Protein YIF1A (YIF1A) in Homo sapiens (entries 1 to 199 of 398)

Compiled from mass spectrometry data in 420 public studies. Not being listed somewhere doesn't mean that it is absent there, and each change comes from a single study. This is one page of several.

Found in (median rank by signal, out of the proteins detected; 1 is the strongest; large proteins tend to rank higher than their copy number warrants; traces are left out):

- SCaBER cells | rank 680 of 5400 (1 study)
- IMR-90 cells | rank 820 of 7500 (1 study)
- LGG275 astrocytoma cells | rank 740 of 5300 (1 study)
- iPSC-derived endothelial cells | rank 970 of 6700 (1 study)
- fibroblasts | rank 850 of 4700 (3 studies, 810 to 2200)
- cytotrophoblast progenitor cells | rank 670 of 2900 (1 study)
- jejunal enterocytes | rank 1000 of 6200 (1 study)
- hepatic stellate cells | rank 1200 of 6400 (1 study)
- bile duct | rank 1100 of 4600 (1 study)
- neuroblastoma cells | rank 630 of 1600 (1 study)
- PEO1 cells | rank 1300 of 6300 (1 study)
- LPS141 cells | rank 1500 of 6600 (1 study)
- articular chondrocytes | rank 1500 of 7200 (1 study)
- bone marrow plasma cells | rank 1200 of 3900 (1 study)
- cardiac fibroblasts | rank 1200 of 3900 (1 study)
- OV231 cells | rank 1700 of 7200 (1 study)
- skin fibroblasts | rank 1500 of 5100 (4 studies, 790 to 3000)
- jejunal mucosa | rank 1700 of 6400 (1 study)
- CD4+ T cells | rank 1900 of 7700 (1 study)
- JHOC-5 cells | rank 1900 of 6900 (2 studies)
- amniotic fluid cells | rank 1200 of 2700 (1 study)
- DKFZ-BT66 cells | rank 1800 of 5700 (1 study)
- jejunal enteroids | rank 2000 of 6700 (1 study)
- MDA-MB-415 cells | rank 1600 of 4000 (1 study)
- SNU-387 cells | rank 2000 of 6300 (2 studies, 1700 to 2200)
- HaCaT cells | rank 2300 of 8400 (3 studies, 1200 to 3600)
- kidney | rank 2000 of 6400 (1 study)
- SK-MEL-2 cells | rank 2000 of 6600 (1 study)
- bone marrow mesenchymal progenitor cells | rank 1500 of 3500 (1 study)
- blood outgrowth endothelial cells | rank 2400 of 8300 (1 study)
- bone marrow stromal stem cells | rank 1600 of 3700 (1 study)
- OVCAR-3 cells | rank 2500 of 8700 (2 studies, 1700 to 3300)
- AC16 cells | rank 2100 of 6500 (2 studies, 1900 to 2400)
- NCI-H2030 cells | rank 2000 of 5600 (2 studies, 1600 to 2400)
- HUVEC | rank 2300 of 7300 (4 studies, 1200 to 3200)
- EA.hy926 cells | rank 2400 of 7900 (2 studies, 1600 to 3200)
- skin organoid epidermis | rank 2300 of 7100 (1 study)
- germinal vesicle oocytes | rank 2100 of 6000 (1 study)
- hepatocytes | rank 1900 of 5100 (3 studies, 1900 to 2600)
- SK-N-BE(2) cells | rank 2400 of 7600 (1 study)
- LX-2 cells | rank 2300 of 7300 (2 studies, 1100 to 3600)
- BE(2)-C cells | rank 2400 of 7400 (1 study)
- OVSAHO cells | rank 2000 of 5000 (1 study)
- myoblasts (Homo sapiens with Zika virus) | rank 1600 of 3300 (1 study)
- liver sinusoidal endothelial cells | rank 2300 of 6800 (1 study)
- 2-cell embryo | rank 2200 of 6100 (1 study)
- podocytes | rank 1500 of 2900 (1 study)
- iPSC-derived cardiomyocytes | rank 2200 of 6200 (3 studies, 2000 to 2800)
- valve interstitial cells | rank 2500 of 7600 (1 study)
- OV81.2 cells | rank 2400 of 7200 (1 study)
- myotubes | rank 1700 of 3700 (2 studies, 1300 to 2200)
- ES-2 cells | rank 2000 of 4800 (1 study)
- myospheres | rank 1400 of 2500 (1 study)
- bone marrow mesenchymal stem cells | rank 2200 of 5500 (2 studies, 1200 to 3200)
- liver metastasis | rank 2500 of 7000 (1 study)
- CaOV3 cells | rank 2100 of 5000 (1 study)
- sperm | rank 2100 of 5000 (3 studies, 2000 to 2700)
- Caco-2 cells | rank 1900 of 4000 (4 studies, 1100 to 4100)
- Calu-3 cells | rank 2600 of 7400 (2 studies, 1400 to 3800)
- cardiac endothelial cells | rank 2800 of 8400 (1 study)
- OVCAR-8 cells | rank 2400 of 6000 (1 study)
- C3A cells | rank 1800 of 3400 (1 study)
- KURAMOCHI cells | rank 2200 of 5100 (1 study)
- ascending colon | rank 1500 of 2300 (1 study)
- SK-OV-3 cells | rank 2200 of 4900 (2 studies, 1900 to 2400)
- CuFi-5 cells | rank 1900 of 3700 (1 study)
- HFF-1 cells | rank 2100 of 4700 (4 studies, 1200 to 3500)
- DKFZ-BT40 cells | rank 2300 of 5600 (1 study)
- myoblasts | rank 1800 of 3400 (1 study)
- granulosa cells | rank 2100 of 4600 (1 study)
- THP-1 macrophages | rank 2400 of 5500 (3 studies, 2100 to 3700)
- liver endothelial cells | rank 2900 of 8400 (1 study)
- KM12C cells | rank 2600 of 6800 (1 study)
- adipose-derived stem cells | rank 1800 of 3100 (1 study)
- LS174T cells | rank 2500 of 6000 (1 study)
- dermal lymphatic endothelial cells | rank 2200 of 4600 (1 study)
- dermal fibroblasts | rank 2500 of 5700 (8 studies, middle half 1800 to 2800)
- U2OS cells | rank 2700 of 6500 (6 studies, 2400 to 4300)
- hepatocyte spheroids | rank 2000 of 3700 (1 study)
- colorectal tumor | rank 3000 of 8000 (2 studies, 1200 to 4800)
- intestinal organoid monolayers (Homo sapiens with microbial community) | rank 2700 of 6300 (1 study)
- Capan-2 cells | rank 2300 of 4900 (1 study)
- keratinocytes | rank 2100 of 3800 (3 studies, 1500 to 2100)
- iPSC-derived astrocytes | rank 2800 of 6900 (3 studies, 2200 to 4400)
- Calu-3 cells (Homo sapiens with Severe acute respiratory syndrome coronavirus 2) | rank 2900 of 7400 (4 studies, 1400 to 4400)
- HSMM-C3 cells | rank 2200 of 4100 (1 study)
- patient-derived tumoroids | rank 2800 of 6600 (1 study)
- placenta barrier model | rank 2800 of 7000 (1 study)
- HPAF-II cells | rank 2400 of 4900 (1 study)
- epithelium overlying fibroblastic foci | rank 1700 of 2500 (1 study)
- Flp-In T-REx 293 cells | rank 3100 of 8300 (1 study)
- glioblastoma stem cells | rank 1700 of 2500 (1 study)
- HMC3 cells | rank 3100 of 8100 (2 studies, 3000 to 3100)
- cultured cancer cells | rank 3100 of 8300 (1 study)
- N/TERT-1 keratinocytes | rank 2900 of 6900 (1 study)
- induced hepatocytes | rank 2600 of 5900 (1 study)
- SaOS-2 cells | rank 2900 of 7000 (1 study)
- TIG-3 cells | rank 2800 of 6700 (1 study)
- tumor pericytes | rank 2600 of 5600 (1 study)
- NCI-H1975 cells | rank 3100 of 7900 (1 study)
- HepG2 cells | rank 2900 of 6700 (17 studies, middle half 2400 to 3200)
- cerebral organoids | rank 3000 of 7200 (2 studies, 1800 to 4100)
- HMy2.C1R cells | rank 3100 of 7700 (1 study)
- coronary artery endothelial cells | rank 2400 of 4800 (1 study)
- RERF-LC-KJ cells | rank 2000 of 3300 (1 study)
- A2780 cells | rank 2500 of 4900 (1 study)
- small airway | rank 1800 of 2600 (1 study)
- soleus muscle | rank 2700 of 5800 (1 study)
- mesenchymal stem cells | rank 2100 of 3300 (3 studies, 960 to 3600)
- MCF-7 cells | rank 2900 of 6800 (12 studies, middle half 2500 to 3700)
- lung endothelial cells | rank 3300 of 8500 (1 study)
- bone marrow mesenchymal stromal cells | rank 2500 of 4800 (2 studies, 1200 to 3900)
- GAMG cells | rank 3000 of 7000 (2 studies, 2600 to 3500)
- iPSC-derived midbrain dopaminergic neurons | rank 3000 of 6800 (2 studies)
- BLM cells | rank 3200 of 7700 (1 study)
- HPNE cells | rank 2600 of 4900 (1 study)
- HT-29 cells | rank 3500 of 9100 (3 studies, 470 to 4400)
- umbilical vein endothelial cells | rank 2800 of 5900 (3 studies, 2300 to 3100)
- urothelial tumor cells | rank 2200 of 3700 (1 study)
- A549-ACE2 cells (Homo sapiens with Severe acute respiratory syndrome-related coronavirus) | rank 2800 of 5700 (1 study)
- A549-ACE2 cells (Homo sapiens with Severe acute respiratory syndrome coronavirus 2) | rank 2800 of 5700 (1 study)
- bronchial epithelial cells | rank 2700 of 5500 (1 study)
- skeletal muscle myotubes | rank 2200 of 3400 (2 studies, 2100 to 2300)
- HepAD38 cells | rank 2500 of 4400 (1 study)
- Huh7 cells | rank 3200 of 7500 (8 studies, middle half 3000 to 4100)
- Merkel cell carcinoma xenograft tumor (Homo sapiens with Mus musculus) | rank 3900 of 11000 (1 study)
- organotypic epidermis | rank 3100 of 6700 (1 study)
- kidney endothelial cells | rank 3500 of 8500 (1 study)
- liver | rank 2700 of 5200 (8 studies, middle half 2400 to 3400)
- iPSC-derived neurons | rank 3100 of 6800 (4 studies, 2800 to 4100)
- MM.1S cells | rank 3000 of 6100 (2 studies, 2600 to 3300)
- KM12SM cells | rank 3100 of 6700 (1 study)
- monocyte-derived macrophages | rank 2900 of 5800 (4 studies, 2000 to 3500)
- U-87 MG cells | rank 3400 of 7900 (2 studies, 2900 to 4000)
- microglia | rank 3300 of 7200 (1 study)
- meibomian gland carcinoma cells | rank 2400 of 3800 (1 study)
- retinal pigment epithelium | rank 3300 of 7100 (1 study)
- kidney organoids | rank 2500 of 4200 (1 study)
- HAP1 cells | rank 3600 of 8600 (3 studies, 3200 to 5700)
- kidney tubular epithelial cells | rank 3700 of 9200 (1 study)
- bladder cancer cell lines | rank 2700 of 4900 (1 study)
- aortic endothelial cells | rank 3600 of 8600 (1 study)
- MRC-5 cells | rank 2700 of 4700 (2 studies, 2300 to 3100)
- RCC4 cells | rank 3100 of 6300 (1 study)
- A375 cells | rank 3200 of 6400 (6 studies, 2500 to 3600)
- brain endothelial cells | rank 3600 of 8500 (1 study)
- UM-UC-3 cells | rank 2800 of 5200 (1 study)
- MCF10A cells | rank 3400 of 7300 (4 studies, 2000 to 5000)
- embryonic stem cells | rank 3600 of 8400 (2 studies, 2300 to 5000)
- carotid atherosclerotic plaque | rank 2700 of 4400 (1 study)
- A431 cells | rank 3600 of 7900 (3 studies, 2900 to 4100)
- diffuse intrinsic pontine glioma cells | rank 2300 of 3300 (1 study)
- SUM159PT cells | rank 3000 of 5500 (3 studies, 2300 to 3500)
- H4 neuroglioma cells | rank 2400 of 3500 (1 study)
- SW1463 cells | rank 3700 of 8600 (1 study)
- osteoblasts | rank 3400 of 7100 (1 study)
- thoracic aorta | rank 3400 of 6800 (1 study)
- pancreatic duct-like organoids | rank 2700 of 4200 (1 study)
- endothelial colony forming cells | rank 3700 of 8300 (1 study)
- A549 cells | rank 3500 of 7400 (12 studies, middle half 3200 to 4200)
- honeycomb cyst airway | rank 2400 of 3500 (1 study)
- skin | rank 2800 of 4700 (2 studies, 2400 to 3200)
- SW480 cells | rank 3600 of 7400 (6 studies, 2400 to 5000)
- iPSC-derived dopaminergic neurons | rank 3900 of 8800 (1 study)
- IGROV1 cells | rank 3000 of 5200 (1 study)
- lentoid bodies | rank 3900 of 8700 (1 study)
- MD55A3 cells | rank 3700 of 7700 (1 study)
- T-REx-293 cells | rank 4000 of 8900 (1 study)
- SK-MEL-147 cells | rank 3800 of 8000 (1 study)
- MRC-5 cells (Homo sapiens with Simian adenovirus Y25 with Severe acute respiratory syndrome coronavirus 2) | rank 3300 of 5900 (1 study)
- NCI-H292 cells | rank 3300 of 6000 (1 study)
- HFF-1 cells (Homo sapiens with Human betaherpesvirus 5) | rank 3000 of 5100 (1 study)
- SCC13 cells | rank 2800 of 4400 (1 study)
- bronchial epithelial cells (Homo sapiens with Severe acute respiratory syndrome-related coronavirus) | rank 3100 of 5400 (1 study)
- H441 cells | rank 3800 of 7700 (2 studies, 3300 to 4200)
- NIH:OVCAR-3 cells | rank 3000 of 4900 (1 study)
- iPSC-derived myoblasts | rank 3200 of 5700 (1 study)
- MDA-MB-231 cells | rank 3000 of 5000 (10 studies, middle half 2500 to 3900)
- DLD-1 cells | rank 3800 of 7800 (4 studies, 2800 to 5200)
- LS1034 cells | rank 3800 of 7900 (1 study)
- ARPE-19 cells | rank 3500 of 6600 (2 studies, 2000 to 5000)
- intracellular in epithelial cells (Pseudomonas aeruginosa with Homo sapiens) | rank 2800 of 4200 (1 study)
- MV4-11 cells | rank 4000 of 8400 (2 studies, 3900 to 4000)
- 22Rv1 cells | rank 3400 of 6300 (2 studies, 2900 to 3900)
- HEK293 cells | rank 3600 of 7100 (19 studies, middle half 3200 to 4300)
- PC-3 cells | rank 3700 of 7500 (5 studies, 2200 to 5400)
- RH36 cells | rank 2800 of 4300 (1 study)
- HFF cells infected with parasites (Toxoplasma gondii with Homo sapiens) | rank 2800 of 4000 (1 study)
- prostate cancer organoids | rank 3700 of 7100 (1 study)
- bronchial epithelial cells (Homo sapiens with Severe acute respiratory syndrome coronavirus 2) | rank 3200 of 5400 (1 study)
- SH-SY5Y cells | rank 3900 of 7500 (6 studies, 2800 to 4600)
- limbal epithelial stem cells | rank 2900 of 4100 (1 study)
- DU145 cells | rank 3500 of 6200 (2 studies, 3300 to 3700)
- HEK293T cells | rank 3800 of 7200 (15 studies, middle half 2700 to 4300)
- K562 cells | rank 4000 of 7900 (2 studies, 3400 to 4600)
- A549-ACE2 cells | rank 3500 of 6000 (2 studies, 2700 to 4300)
- acute myeloid leukemia cells | rank 3000 of 4300 (1 study)
- iPSC-derived astrocytes (Homo sapiens with JC polyomavirus) | rank 4000 of 7600 (1 study)
- RKO cells | rank 3700 of 6700 (2 studies, 2400 to 5100)